# Alpha-1,6-mannosyl-glycoprotein 2-beta-N-acetylglucosaminyltransferase (B4DDK9) in Homo sapiens

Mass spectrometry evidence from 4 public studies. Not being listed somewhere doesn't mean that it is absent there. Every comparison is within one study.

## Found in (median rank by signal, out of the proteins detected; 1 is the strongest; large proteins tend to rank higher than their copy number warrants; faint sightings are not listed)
• T24 cells — no. 2800 of 5700 (1 study)
• gingival fibroblasts (Homo sapiens with Human alphaherpesvirus 1) — no. 2700 of 5200 (1 study)
• craniopharyngioma — no. 3400 of 5300 (1 study)
• AML cells — no. 3800 of 5700 (1 study)